== Phf5a (PHD finger-like domain-containing protein 5A), Rattus norvegicus [P83871] ==

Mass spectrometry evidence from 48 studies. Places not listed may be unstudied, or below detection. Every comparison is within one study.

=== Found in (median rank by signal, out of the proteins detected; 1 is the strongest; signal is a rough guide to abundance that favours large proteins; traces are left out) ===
atrial cardiomyocytes  no. 690 of 4400 (1 study)
thymus  no. 820 of 3800 (1 study)
spleen  no. 970 of 2600 (1 study)
PC12 cells  no. 1200 of 3700 (2 studies)
kidney  no. 1500 of 5100 (5 studies, 1000 to 2400)
cortical neurons  no. 1500 of 4700 (1 study)
cerebellum molecular layer  no. 1500 of 5100 (1 study)
INS-1E cells  no. 2200 of 10000 (1 study)
bone marrow mesenchymal stromal cells  no. 2000 of 7300 (1 study)
glomerulus  no. 1900 of 6200 (1 study)
kidney tubules  no. 1900 of 5900 (1 study)
NR8383 cells  no. 1900 of 6000 (1 study)
frontal cortex  no. 1900 of 5800 (2 studies, 1200 to 2500)
INS-1 832/13 cells  no. 1400 of 3200 (1 study)
INS-1 cells  no. 1900 of 5000 (1 study)
heart primordium  no. 2300 of 7200 (1 study)
lateral septum  no. 1700 of 3800 (1 study)
testis  no. 1500 of 2900 (3 studies, 1300 to 1600)
lung  no. 2000 of 5100 (3 studies, 1800 to 2100)
hippocampus  no. 2300 of 6400 (4 studies, 1600 to 3100)
submandibular gland  no. 2000 of 4700 (1 study)
astrocytes  no. 1800 of 3700 (1 study)
R28 cells  no. 2000 of 4200 (1 study)
cardiomyocytes  no. 2100 of 4700 (2 studies, 1500 to 2700)
cerebellar white matter  no. 2200 of 4900 (1 study)
cerebral cortex  no. 2100 of 3900 (1 study)
spinal cord  no. 2700 of 6200 (3 studies, 480 to 4300)
primitive heart tube  no. 2900 of 7100 (1 study)
liver  no. 2200 of 3700 (5 studies, 710 to 2800)
heart  no. 2800 of 5500 (2 studies, 2700 to 2900)
medial amygdala  no. 2600 of 4500 (1 study)
medial prefrontal cortex  no. 2900 of 4500 (1 study)
left ventricle  no. 3600 of 5400 (1 study)
left atrium  no. 3700 of 5600 (1 study)
right atrium  no. 3800 of 5700 (1 study)
nucleus accumbens  no. 3900 of 5900 (2 studies, 2800 to 5000)
neurointermediate lobe of pituitary  no. 4400 of 7400 (2 studies, 3500 to 5300)

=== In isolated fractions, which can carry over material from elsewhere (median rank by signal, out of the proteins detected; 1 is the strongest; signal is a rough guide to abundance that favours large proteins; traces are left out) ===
forebrain, nucleus  no. 220 of 850 (1 study)
liver, microsomes  no. 1000 of 5400 (1 study)
INS-1E cells, nucleus  no. 1600 of 9300 (1 study)

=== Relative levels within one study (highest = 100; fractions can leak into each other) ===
testis 100, lung 64, kidney 56, skeletal muscle 34
fractions of INS-1E cells: nucleus 100, whole 53, cytoplasm 51, membranes 20

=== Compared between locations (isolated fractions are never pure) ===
membrane fraction vs total lysate — Rattus norvegicus INS-1E cells — 2.7x lower (n=3)
nucleus vs total lysate — Rattus norvegicus INS-1E cells — 1.7x higher (n=3)
leg muscle vs kidney — Rattus norvegicus — 1.5x lower (n=4)
testis vs liver, both fresh frozen — Rattus norvegicus — 2.7x higher (n=4)
testis vs kidney — Rattus norvegicus — 1.8x higher (n=4)